DG 18:1_22:6

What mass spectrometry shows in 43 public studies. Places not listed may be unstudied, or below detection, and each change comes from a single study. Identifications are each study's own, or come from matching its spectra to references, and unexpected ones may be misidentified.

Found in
liver (Mus musculus) [7 studies]
blood plasma (Homo sapiens) [5 studies]
liver tumor (Mus musculus) [2 studies]
lung (Mus musculus) [2 studies]
blood plasma (Mus musculus) [2 studies]
blood serum (Bos taurus) [1 study]
17CM98 cells (Canis lupus familiaris) [1 study]
Abram cells (Canis lupus familiaris) [1 study]
Angus cells (Canis lupus familiaris) [1 study]
Bliley cells (Canis lupus familiaris) [1 study]
CML10C2 cells (Canis lupus familiaris) [1 study]
CML6M cells (Canis lupus familiaris) [1 study]
CMT12 cells (Canis lupus familiaris) [1 study]
CMT27 cells (Canis lupus familiaris) [1 study]
CTAC cells (Canis lupus familiaris) [1 study]
Cindy-HSA cells (Canis lupus familiaris) [1 study]
D17 cells (Canis lupus familiaris) [1 study]
DH82 cells (Canis lupus familiaris) [1 study]
Den-HSA cells (Canis lupus familiaris) [1 study]
Gracie cells (Canis lupus familiaris) [1 study]
HMPOS cells (Canis lupus familiaris) [1 study]
Kinsey cells (Canis lupus familiaris) [1 study]
McKinley cells (Canis lupus familiaris) [1 study]
Moresco cells (Canis lupus familiaris) [1 study]
Nike cells (Canis lupus familiaris) [1 study]
OS24 cells (Canis lupus familiaris) [1 study]
OSA8 cells (Canis lupus familiaris) [1 study]
PARKS cells (Canis lupus familiaris) [1 study]
SB cells (Canis lupus familiaris) [1 study]
STSA-1 cells (Canis lupus familiaris) [1 study]
Tyler1 cells (Canis lupus familiaris) [1 study]
Tyler2 cells (Canis lupus familiaris) [1 study]
Yamane cells (Canis lupus familiaris) [1 study]
whole body (Haemonchus contortus) [1 study]
HEK293 cells (Homo sapiens) [1 study]
bone (Homo sapiens) [1 study]
adipose stem cells (Homo sapiens) [1 study]
hippocampus (Homo sapiens) [1 study]
umbilical cord blood plasma (Homo sapiens) [1 study]
U2OS cells (Homo sapiens) [1 study]
MCF-7 cells (Homo sapiens) [1 study]
T-47D cells (Homo sapiens) [1 study]
A549 cells (Homo sapiens) [1 study]
HT-1080 cells (Homo sapiens) [1 study]
heart (Mus musculus) [1 study]
adrenal gland (Mus musculus) [1 study]
brown adipose tissue (Mus musculus) [1 study]
ear skin (Mus musculus) [1 study]
eye (Mus musculus) [1 study]
feces (Mus musculus) [1 study]
kidney (Mus musculus) [1 study]
skeletal muscle (Mus musculus) [1 study]
small intestine (Mus musculus) [1 study]
white adipose tissue (Mus musculus) [1 study]
bone marrow-derived macrophages (Mus musculus) [1 study]
retina (Mus musculus) [1 study]
lung airways (Mus musculus) [1 study]
blood serum (Mus musculus) [1 study]
lung (Mus musculus with Mycobacterium tuberculosis) [1 study]
inguinal adipose tissue (Mus musculus) [1 study]
perigonadal adipose tissue (Mus musculus) [1 study]
heart ventricle (Mus musculus) [1 study]
CD8+ T cells (Mus musculus) [1 study]
mPDAC1 cells (Mus musculus) [1 study]
pancreatic cancer cells (Mus musculus) [1 study]
brain (Mus musculus) [1 study]
white adipose tissue (Myotis lucifugus) [1 study]
blood serum (Rattus norvegicus) [1 study]
blood plasma (Rattus norvegicus) [1 study]
hippocampus (Rattus norvegicus) [1 study]
gastrocnemius muscle (Rattus norvegicus) [1 study]
heart (Rattus norvegicus) [1 study]
liver (Rattus norvegicus) [1 study]

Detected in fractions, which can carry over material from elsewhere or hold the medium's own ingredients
heart, mitochondria (Mus musculus) [1 study]
skeletal muscle, mitochondria (Mus musculus) [1 study]
kidney cortex, mitochondria (Rattus norvegicus) [1 study]

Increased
doxycycline vs no doxycycline, luciferase construct, in human A549 lung cancer cells with doxycycline-inducible NRF2 shRNA and rescue construct: 1.6× (n=4)
streptozotocin-induced diabetes (16 weeks) vs non-diabetic vehicle, in blood plasma of adult male FVB/NJ mice: 2.2× (n=6)
repeated closed-head impacts vs sham, 4 h after, in serum of adult male and female Sprague-Dawley rats: 1.6× (n=11)
acetylated LDL preload vs untreated, in bone marrow-derived macrophages from male C57BL/6J mice: 1.8× (n=4)
TLR3 ligand (48 h) vs untreated, in bone marrow-derived macrophages from male C57BL/6J mice: 4.6× (n=4)
TLR4 ligand (48 h) vs untreated, in bone marrow-derived macrophages from male C57BL/6J mice: 7.2× (n=4)
TLR3 ligand (48 h) vs no ligand, both preloaded with acetylated LDL, in bone marrow-derived macrophages from male C57BL/6J mice: 1.8× (n=4); this study has 3 more such comparisons
TLR7 ligand (24 h) vs untreated, in bone marrow-derived macrophages differentiated in culture from C57BL/6J mice: 1.7× (n=4)
TLR9 ligand (24 h) vs untreated, in bone marrow-derived macrophages differentiated in culture from C57BL/6J mice: 1.6× (n=4)
TLR3 ligand (48 h) vs untreated, in bone marrow-derived macrophages from C57BL/6J mice: 2× (n=4)
TLR4 ligand (48 h) vs untreated, in bone marrow-derived macrophages from C57BL/6J mice: 2.1× (n=4)
TLR7 ligand (48 h) vs untreated, in bone marrow-derived macrophages from C57BL/6J mice: 1.7× (n=4)
TLR4 ligand plus interferon-gamma vs untreated, in IFNAR knockout cells, in bone marrow-derived macrophages from C57BL/6J mice, IFNAR knockout: 2.3× (n=4)
trans-fat diet vs control diet, 8 weeks, in liver of male C57BL/6 mice at 8 weeks of diet: 2.2× (n=6)
trans-fat diet vs control diet, 24 weeks, in liver of male C57BL/6 mice at 24 weeks of diet: 5.3× (n=6)
LPS (5 h) vs vehicle, in liver of pregnant mice at gestational day 17: 1.7× (n=7)
alpha-eleostearic acid (50 uM, 24 h) vs vehicle, in TIFM plus arginine, in mouse pancreatic ductal adenocarcinoma mPDAC1 cells cultured in TIFM supplemented with arginine (1.149 mM): 2× (n=3)
tung oil-BSA vs fatty acid-free BSA, cells in TIFM, in mouse mPDAC1 pancreatic cancer cells cultured in TIFM (tumor interstitial fluid medium): 2.3× (n=3)

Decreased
NRF2 Neh4,5 mutant vs luciferase construct, both with doxycycline, in human A549 lung cancer cells with doxycycline-inducible NRF2 shRNA and rescue construct: 1.6× (n=4)
dnPI3K transgene (homozygous) vs non-transgenic, males, in atria of approximately 20-week-old male FVB/N mice: 1.9× (n=7)
Fads2 knockout vs wild type, in brown adipose tissue of 8-10 week old male C57BL/6J mice: 3.1× (n=3)
phosphoethanolamine (1 day) vs control medium, in activated OT-I CD8+ T cells from mice expanded in culture: 4.2× (n=5)
phosphoethanolamine (3 days) vs control medium, in activated OT-I CD8+ T cells from mice expanded in culture: 3.1× (n=5)
phosphoethanolamine (5 days) vs control medium, in activated OT-I CD8+ T cells from mice expanded in culture: 3.2× (n=5)
dilated cardiomyopathy vs non-transgenic, both on standard chow, in ventricles of 26-week-old female mice: 1.9× (n=8)
dilated cardiomyopathy vs non-transgenic, both on standard chow, in ventricles of 26-week-old male mice: 1.8× (n=7)
Fads2 knockout vs wild type, in kidney of 8-10 week old male C57BL/6J mice: 2.6× (n=3)
ethanol binge (5 g/kg, 9 h) vs saline, fat-1 mice on a high-fat diet, in liver of female fat-1 transgenic mice fed a high-fat diet: 1.7× (n=7)
4 weeks after Mycobacterium tuberculosis infection vs uninfected, in lung of adult female BALB/c mice: 1.6× (n=6)
12 weeks after Mycobacterium tuberculosis infection vs uninfected, in lung of adult female BALB/c mice: 1.5× (n=5)
palbociclib (200 nM, 7 days) vs DMSO, in human MCF-7 breast cancer cells: 2.1× (n=4)
lipid-depleted vs lipid-replete serum, in TIFM, in KrasG12D; Trp53-null mouse pancreatic ductal adenocarcinoma cells (mPDAC1) cultured in TIFM: 3.2× (n=3)
lipid-depleted vs lipid-replete serum, in TIFM + arginine, in KrasG12D; Trp53-null mouse pancreatic ductal adenocarcinoma cells (mPDAC1) cultured in TIFM supplemented with 1.149 mM arginine: 2× (n=3)